== WD_REPEATS_REGION domain-containing protein (GNB2) in Cavia porcellus ==

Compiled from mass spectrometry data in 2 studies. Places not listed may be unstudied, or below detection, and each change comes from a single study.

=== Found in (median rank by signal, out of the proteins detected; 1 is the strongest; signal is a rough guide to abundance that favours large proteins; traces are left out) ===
choroid [#480 of 6700 (1 study)]
cochlea [#370 of 1300 (1 study)]
retina [#1900 of 6600 (1 study)]
sclera [#2300 of 6100 (1 study)]